**Teneurin transmembrane protein 4 (Tenm4) in Rattus norvegicus**

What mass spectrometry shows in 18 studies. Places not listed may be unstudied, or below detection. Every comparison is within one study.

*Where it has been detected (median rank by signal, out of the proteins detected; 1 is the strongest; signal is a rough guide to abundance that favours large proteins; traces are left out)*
- nucleus accumbens: no. 1100 of 5900 (2 studies, 890 to 1300)
- medial prefrontal cortex: no. 1100 of 4500 (1 study)
- frontal cortex: no. 1300 of 5800 (2 studies, 930 to 1700)
- neurointermediate lobe of pituitary: no. 1500 of 7000 (1 study)
- hippocampus: no. 1800 of 5200 (6 studies, 780 to 3300)
- spinal cord: no. 2600 of 6700 (2 studies, 1700 to 3400)
- medial amygdala: no. 2300 of 4500 (1 study)
- cortical neurons: no. 2000 of 3300 (2 studies, 1300 to 2700)
- heart primordium: no. 3300 of 7200 (1 study)
- cerebral cortex: no. 2500 of 3900 (1 study)
- primitive heart tube: no. 4000 of 7100 (1 study)

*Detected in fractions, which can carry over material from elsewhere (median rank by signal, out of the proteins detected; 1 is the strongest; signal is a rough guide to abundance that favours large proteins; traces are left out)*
- cortical neurons, cell surface: no. 110 of 830 (1 study)
- frontal cortex, synaptosomes: no. 630 of 6700 (1 study)